**ispG (4-hydroxy-3-methylbut-2-en-1-yl diphosphate synthase (flavodoxin)), Escherichia coli**

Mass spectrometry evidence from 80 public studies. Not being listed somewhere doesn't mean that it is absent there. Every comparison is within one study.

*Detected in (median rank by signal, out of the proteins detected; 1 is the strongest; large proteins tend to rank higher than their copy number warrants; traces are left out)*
• cultured cells (Escherichia coli with Escherichia phage hildybeyeler)	#140 of 2400 (1 study)
• cultured cells (Escherichia coli with Piromyces finnis)	#230 of 1600 (1 study)
• cultured cells (Escherichia coli with Escherichia virus T7)	#340 of 2700 (1 study)
• cultured cells	#410 of 1600 (69 studies, middle half 310 to 540)
• cultured cells (Escherichia coli with Eggerthella lenta)	#440 of 1300 (1 study)
• adhered cells	#380 of 950 (1 study)
• biofilm	#660 of 2100 (2 studies, 620 to 700)
• SNU-C5 cells (Homo sapiens with Escherichia coli)	#6200 of 9100 (1 study)

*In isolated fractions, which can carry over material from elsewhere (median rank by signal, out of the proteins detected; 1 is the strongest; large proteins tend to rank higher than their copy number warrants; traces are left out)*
• cultured cells, ribosomes	#110 of 660 (1 study)
• cultured cells, insoluble fraction	#170 of 1100 (1 study)
• cultured cells, membrane vesicles, gradient fraction 11	#250 of 1900 (1 study)
• cultured cells, membrane vesicles, gradient fraction 10	#190 of 1100 (1 study)
• cultured cells, membrane vesicles	#230 of 1500 (1 study)
• cultured cells, membrane vesicles, gradient fraction 8	#260 of 2000 (1 study)
• cultured cells, membrane vesicles, gradient fraction 7	#320 of 2000 (1 study)
• cultured cells, Tris-soluble fraction	#230 of 830 (1 study)
• cultured cells, membrane vesicles, gradient fraction 6	#390 of 2000 (1 study)
• cultured cells, membranes	#360 of 1600 (2 studies, 320 to 390)
• cultured cells, inclusion bodies	#340 of 1100 (1 study)
• cultured cells, membrane vesicles, gradient fraction 5	#480 of 2000 (1 study)
• cultured cells, membrane vesicles, gradient fraction 4	#520 of 2000 (1 study)
• cultured cells, membrane vesicles, gradient fraction 3	#480 of 1600 (1 study)

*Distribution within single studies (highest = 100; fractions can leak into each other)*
• fractions of cultured cells: membrane vesicles, gradient fraction 8 100, membrane vesicles 96, membrane vesicles, gradient fraction 11 92, membrane vesicles, gradient fraction 10 82, down to membrane vesicles, gradient fraction 3 52
• fractions of cultured cells: Tris-soluble fraction 100, Tris/SDS-soluble fraction 10, Tris/Triton X-100-soluble fraction 7

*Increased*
• 90 min outgrowth vs stationary phase (0 min) — Escherichia coli K-12 cells growing in LB — 1.8x (n=2)
• nitroxoline-resistant mutant M7 vs wild type — Escherichia coli ATCC 25922 grown to early stationary phase in Mueller-Hinton broth — 1.6x (n=4)
• nitroxoline-resistant mutant M10 vs wild type — Escherichia coli ATCC 25922 grown to early stationary phase in Mueller-Hinton broth — 1.6x (n=4)
• EPEC-1 infection (2 h) vs uninfected — human SNU-C5 colorectal cancer cells — 15x (n=2)
• EPEC-2 infection (2 h) vs uninfected — human SNU-C5 colorectal cancer cells — 13x (n=2)
• EPEC-1 TirAA infection (2 h) vs uninfected — human SNU-C5 colorectal cancer cells — 18x (n=2)

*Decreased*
• carbon starvation (4 h in M9 salts without carbon) vs exponential growth in LB — Escherichia coli K-12 cultures grown in LB — 1.9x (n=2)
• 2,2'-dipyridyl (iron chelation) vs no chelator, in tusA deletion — Escherichia coli BW25113 cells grown anaerobically in LB with nitrate — 1.7x (n=3)
• K4M* strain vs K4e parental strain — engineered formatotrophic Escherichia coli K4 strains — 2.1x (n=3)
• evolved K4Me1 vs K4e parental strain — engineered formatotrophic Escherichia coli K4 strains — 2.4x (n=3)
• evolved K4Me2 vs K4e parental strain — engineered formatotrophic Escherichia coli K4 strains — 2.4x (n=3)

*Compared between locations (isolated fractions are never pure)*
• Tris/Triton X-100-soluble fraction vs Tris-soluble fraction — Escherichia coli K-12 MG1655 cells grown in LB to early stationary phase — 8.9x lower (n=3)
• Tris/SDS-soluble fraction vs Tris-soluble fraction — Escherichia coli K-12 MG1655 cells grown in LB to early stationary phase — 9.4x lower (n=3)
• outer membrane vesicles vs parent whole bacteria — Escherichia coli cultured cells — 3.1x lower (n=3)